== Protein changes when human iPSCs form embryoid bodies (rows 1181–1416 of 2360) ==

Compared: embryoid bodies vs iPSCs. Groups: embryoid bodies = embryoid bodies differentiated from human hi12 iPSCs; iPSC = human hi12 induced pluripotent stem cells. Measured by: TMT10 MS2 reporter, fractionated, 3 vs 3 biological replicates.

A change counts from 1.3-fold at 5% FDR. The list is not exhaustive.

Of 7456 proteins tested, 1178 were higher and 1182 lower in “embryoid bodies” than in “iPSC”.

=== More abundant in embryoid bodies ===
- FOXK2 [Q01167]	1.6×, q=0.002
- TMEM67 [Q5HYA8]	1.6×, q=0.01
- NR2C2 [P49116]	1.6×, q=0.002
- SPATA13 [Q96N96]	1.6×, q=0.04
- UNC119B [A6NIH7]	1.6×, q=0.0002
- ASMTL [O95671]	1.6×, q=4e-05
- IKBIP [Q70UQ0]	1.6×, q=0.002
- GDPD1 [Q8N9F7]	1.6×, q=0.03
- TLN2 [Q9Y4G6]	1.6×, q=9e-06
- NDRG2 [Q9UN36]	1.6×, q=0.0007
- ARB2A [Q8WUF8]	1.6×, q=0.0004
- PRKG1 [Q13976]	1.6×, q=0.006
- YOD1 [Q5VVQ6]	1.6×, q=0.005
- ITGA4 [P13612]	1.6×, q=0.03
- ENTPD4 [Q9Y227]	1.6×, q=0.02
- SSH1 [Q8WYL5]	1.6×, q=0.02
- GPATCH11 [Q8N954]	1.6×, q=0.002
- CCND2 [P30279]	1.6×, q=0.002
- UHRF2 [Q96PU4]	1.6×, q=0.0003
- TIAM1 [Q13009]	1.6×, q=0.004
- SUGP2 [Q8IX01]	1.6×, q=0.0003
- ANKMY2 [Q8IV38]	1.6×, q=0.0006
- NNT [Q13423]	1.6×, q=0.004
- VGLL4 [Q14135]	1.6×, q=0.002
- LANCL1 [O43813]	1.6×, q=0.0001
- KCNAB2 [Q13303]	1.6×, q=0.01
- ZFAND3 [Q9H8U3]	1.6×, q=0.02
- ZCRB1 [Q8TBF4]	1.6×, q=0.02
- FTO [Q9C0B1]	1.6×, q=8e-05
- NSD3 [Q9BZ95]	1.6×, q=0.02
- ENO2 [P09104]	1.6×, q=0.0001
- CCDC93 [Q567U6]	1.6×, q=0.0004
- SMARCB1 [Q12824]	1.6×, q=0.0007
- SMCHD1 [A6NHR9]	1.6×, q=1e-05
- CALB2 [P22676]	1.6×, q=0.04
- COX6B1 [P14854]	1.6×, q=0.0001
- QPRT [Q15274]	1.6×, q=0.0007
- MTA2 [O94776]	1.6×, q=8e-05
- GDI1 [P31150]	1.6×, q=0.0005
- ZFP64 [Q9NTW7]	1.6×, q=0.01
- PCLAF [Q15004]	1.6×, q=0.0002
- HIP1R [O75146]	1.6×, q=2e-05
- PIGQ [Q9BRB3]	1.6×, q=0.001
- DENND5B [Q6ZUT9]	1.6×, q=0.007
- ZMIZ1 [Q9ULJ6]	1.6×, q=0.005
- YAP1 [P46937]	1.6×, q=0.0003
- SNRPC [P09234]	1.6×, q=0.004
- HLCS [P50747]	1.6×, q=0.0008
- CCDC102A [Q96A19]	1.6×, q=0.009
- BRD7 [Q9NPI1]	1.6×, q=0.0002
- RASSF8 [Q8NHQ8]	1.6×, q=0.0004
- NECAP2 [Q9NVZ3]	1.5×, q=4e-05
- FKBP9 [O95302]	1.5×, q=0.03
- RBM3 [P98179]	1.5×, q=0.0006
- CFAP36 [Q96G28]	1.5×, q=0.0003
- KTN1 [Q86UP2]	1.5×, q=2e-05
- ITGAV [P06756]	1.5×, q=2e-05
- HMGN2 [P05204]	1.5×, q=4e-05
- TRIM2 [Q9C040]	1.5×, q=5e-05
- LRCH3 [Q96II8]	1.5×, q=0.0002
- IREB2 [P48200]	1.5×, q=0.0001
- HDGFL2 [Q7Z4V5]	1.5×, q=0.0003
- PLOD3 [O60568]	1.5×, q=9e-05
- NAGLU [P54802]	1.5×, q=0.0008
- ZNF207 [O43670]	1.5×, q=0.01
- FAM20B [O75063]	1.5×, q=0.04
- CUL7 [Q14999]	1.5×, q=0.001
- FAM32A [Q9Y421]	1.5×, q=0.005
- APAF1 [O14727]	1.5×, q=0.002
- COL26A1 [Q96A83]	1.5×, q=0.007
- NOL4L/NOL4 [Q96MY1]	1.5×, q=0.0006
- ATAD2B [Q9ULI0]	1.5×, q=0.004
- MRTFB [Q9ULH7]	1.5×, q=0.0002
- LRRC57 [Q8N9N7]	1.5×, q=0.0005
- MACIR [Q96GV9]	1.5×, q=0.001
- CXXC5 [Q7LFL8]	1.5×, q=0.01
- ING4 [Q9UNL4]	1.5×, q=0.02
- ACP2 [P11117]	1.5×, q=0.0005
- SUN2 [Q9UH99]	1.5×, q=0.0007
- MECP2 [P51608]	1.5×, q=0.0003
- VEZF1 [Q14119]	1.5×, q=0.01
- IGSF3 [O75054]	1.5×, q=0.002
- SLC12A7 [Q9Y666]	1.5×, q=0.01
- INA [Q16352]	1.5×, q=6e-05
- ZIC2 [O95409]	1.5×, q=0.0001
- MALT1 [Q9UDY8]	1.5×, q=0.0005
- C1orf198 [Q9H425]	1.5×, q=6e-05
- TBCB [Q99426]	1.5×, q=0.002
- HINT3 [Q9NQE9]	1.5×, q=0.006
- BORCS7 [Q96B45]	1.5×, q=0.007
- GSS [P48637]	1.5×, q=2e-05
- PGLS [O95336]	1.5×, q=0.0002
- NACAD [O15069]	1.5×, q=0.004
- ANP32E [Q9BTT0]	1.5×, q=0.002
- SIK2 [Q9H0K1]	1.5×, q=0.007
- JUNB [P17275]	1.5×, q=0.05
- HNRNPDL [O14979]	1.5×, q=0.0006
- IGF2BP2 [Q9Y6M1]	1.5×, q=7e-05
- OSBPL5 [Q9H0X9]	1.5×, q=0.0007
- BAIAP2 [Q9UQB8]	1.5×, q=0.0002
- CNN1 [P51911]	1.5×, q=2e-05
- UBE2R2 [Q712K3]	1.5×, q=0.0004
- SEPTIN6 [Q14141]	1.5×, q=0.003
- RSBN1 [Q5VWQ0]	1.5×, q=0.0005
- FAM107B [Q9H098]	1.5×, q=0.0003
- POLI [Q9UNA4]	1.5×, q=0.002
- QKI [Q96PU8]	1.5×, q=7e-05
- GGH [Q92820]	1.5×, q=0.003
- CKAP2 [Q8WWK9]	1.5×, q=4e-05
- CORO1C [Q9ULV4]	1.5×, q=0.0002
- ZMYM3 [Q14202]	1.5×, q=0.0006
- GSTM2 [P28161]	1.5×, q=0.0002
- PTPRS [Q13332]	1.5×, q=0.004
- YIF1B [Q5BJH7]	1.5×, q=0.04
- PIN1 [Q13526]	1.5×, q=0.0008
- LZIC [Q8WZA0]	1.5×, q=0.001
- COMP [P49747]	1.5×, q=0.009
- CCND1 [P24385]	1.5×, q=0.003

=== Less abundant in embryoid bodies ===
- DOCK5 [Q9H7D0]	1.5×, q=0.02
- CYB5A [P00167]	1.5×, q=0.001
- SORD [Q00796]	1.5×, q=0.0002
- YES1 [P07947]	1.5×, q=0.0005
- HSD17B7 [P56937]	1.5×, q=0.002
- ETNK1 [Q9HBU6]	1.5×, q=0.007
- PDCD2 [Q16342]	1.5×, q=0.0001
- NEDD4L [Q96PU5]	1.5×, q=0.0002
- MRPL32 [Q9BYC8]	1.5×, q=0.009
- RPF1 [Q9H9Y2]	1.5×, q=0.004
- CHEK2 [O96017]	1.5×, q=0.0004
- IFNGR1 [P15260]	1.5×, q=0.005
- CAV1 [Q03135]	1.5×, q=0.002
- SORT1 [Q99523]	1.5×, q=0.0002
- FASTKD2 [Q9NYY8]	1.5×, q=0.0005
- CDCA3 [Q99618]	1.5×, q=0.0002
- FABP3 [P05413]	1.5×, q=5e-05
- RDH11 [Q8TC12]	1.5×, q=0.0003
- LPCAT1 [Q8NF37]	1.5×, q=0.001
- KLHDC4 [Q8TBB5]	1.5×, q=0.006
- TBCA [O75347]	1.5×, q=0.0002
- TRIM25 [Q14258]	1.5×, q=6e-05
- TIMM44 [O43615]	1.5×, q=0.0001
- SALL2 [Q9Y467]	1.5×, q=1e-05
- QNG1 [Q5T6V5]	1.5×, q=0.0003
- TSR2 [Q969E8]	1.5×, q=0.001
- TXNDC9 [O14530]	1.5×, q=0.004
- CENPE [Q02224]	1.5×, q=2e-05
- RBM41 [Q96IZ5]	1.5×, q=0.01
- LARP1B [Q659C4]	1.5×, q=0.01
- HPS5 [Q9UPZ3]	1.5×, q=0.008
- ATP13A3 [Q9H7F0]	1.5×, q=0.004
- CHKA [P35790]	1.5×, q=0.001
- ARFIP2 [P53365]	1.5×, q=0.0003
- SAAL1 [Q96ER3]	1.5×, q=0.0004
- TIMMDC1 [Q9NPL8]	1.5×, q=0.0006
- BSG [P35613]	1.5×, q=6e-05
- CCDC186 [Q7Z3E2]	1.5×, q=0.0007
- MYD88 [Q99836]	1.5×, q=0.0004
- MAP4K3 [Q8IVH8]	1.5×, q=0.002
- HLTF [Q14527]	1.5×, q=0.0001
- TFB2M [Q9H5Q4]	1.5×, q=0.0001
- FAM98A [Q8NCA5]	1.5×, q=0.006
- USP9X [Q93008]	1.5×, q=3e-05
- COA1 [Q9GZY4]	1.5×, q=0.005
- JMY [Q8N9B5]	1.5×, q=0.0009
- HEATR1 [Q9H583]	1.5×, q=4e-05
- NID1 [P14543]	1.5×, q=0.0003
- DDAH1 [O94760]	1.5×, q=3e-05
- FECH [P22830]	1.5×, q=0.0004
- ZNF770 [Q6IQ21]	1.5×, q=0.001
- FAM83D [Q9H4H8]	1.5×, q=0.006
- CERT1 [Q9Y5P4]	1.5×, q=0.0003
- SCARB1 [Q8WTV0]	1.5×, q=0.02
- BNC2 [Q6ZN30]	1.5×, q=0.01
- MRPS9 [P82933]	1.5×, q=3e-05
- LRBA [P50851]	1.5×, q=2e-05
- RAB13 [P51153]	1.5×, q=0.002
- SLC43A2 [Q8N370]	1.5×, q=0.004
- OAT [P04181]	1.5×, q=5e-05
- RAB39B [Q96DA2]	1.5×, q=0.0009
- PAIP2 [Q9BPZ3]	1.5×, q=0.0001
- MCU [Q8NE86]	1.5×, q=0.0002
- TACC3 [Q9Y6A5]	1.5×, q=4e-05
- USP37 [Q86T82]	1.5×, q=0.005
- PUS1 [Q9Y606]	1.5×, q=3e-05
- MIS18BP1 [Q6P0N0]	1.5×, q=0.004
- ICE1 [Q9Y2F5]	1.5×, q=0.01
- SNTB1 [Q13884]	1.5×, q=0.0007
- SLC4A2 [P04920]	1.5×, q=0.0004
- ARHGAP26 [Q9UNA1]	1.5×, q=0.01
- ZNHIT2 [Q9UHR6]	1.5×, q=0.005
- TEX264 [Q9Y6I9]	1.5×, q=0.009
- REEP5 [Q00765]	1.5×, q=0.03
- JADE1 [Q6IE81]	1.5×, q=0.01
- TRIP10 [W4VSQ9]	1.5×, q=0.0001
- ASAP3 [Q8TDY4]	1.5×, q=0.0003
- NFX1 [Q12986]	1.5×, q=0.001
- GDE1 [Q9NZC3]	1.5×, q=0.009
- HELLS [Q9NRZ9]	1.5×, q=7e-05
- CCNB1 [P14635]	1.5×, q=7e-05
- SLC20A1 [Q8WUM9]	1.5×, q=0.0001
- PLBD1 [Q6P4A8]	1.5×, q=0.0004
- BLTP3B [A0JNW5]	1.5×, q=0.004
- GRPEL2 [Q8TAA5]	1.5×, q=0.002
- PISD [Q9UG56]	1.5×, q=0.002
- VWA8 [A3KMH1]	1.5×, q=0.0006
- STC2 [O76061]	1.5×, q=0.004
- WWC2 [Q6AWC2]	1.5×, q=0.0002
- MVK [Q03426]	1.5×, q=0.002
- FYCO1 [Q9BQS8]	1.5×, q=0.0003
- ZMYM1 [Q5SVZ6]	1.5×, q=0.002
- RAB33B [Q9H082]	1.5×, q=0.008
- TTC1 [Q99614]	1.5×, q=2e-05
- DPH6 [Q7L8W6]	1.5×, q=0.003
- SUV39H1 [O43463]	1.5×, q=0.004
- THSD4 [Q6ZMP0]	1.5×, q=0.01
- DBT [P11182]	1.5×, q=0.0003
- IDH3G [P51553]	1.5×, q=0.04
- UQCRFS1/UQCRFS1P1 [P47985]	1.5×, q=0.0007
- C2orf76 [Q3KRA6]	1.5×, q=0.02
- GOLM1 [Q8NBJ4]	1.5×, q=2e-05
- RABGGTB [P53611]	1.5×, q=0.01
- ATG2B [Q96BY7]	1.5×, q=0.001
- PDPR [Q8NCN5]	1.5×, q=3e-05
- PHF20 [Q9BVI0]	1.5×, q=0.02
- SLX9 [Q9NSI2]	1.5×, q=0.002
- IQGAP1 [P46940]	1.5×, q=7e-05
- SKA3 [Q8IX90]	1.5×, q=0.0003
- DDHD1 [Q8NEL9]	1.5×, q=0.008
- KNSTRN [Q9Y448]	1.5×, q=0.0003
- SOX2 [P48431]	1.5×, q=7e-05
- SLC30A1 [Q9Y6M5]	1.5×, q=0.002
- TPD52 [P55327]	1.5×, q=0.0003
- CCDC6 [Q16204]	1.5×, q=2e-05
- TKT [P29401]	1.5×, q=0.0002
- PINX1 [Q96BK5]	1.5×, q=0.0002
- CHDH [Q8NE62]	1.5×, q=0.002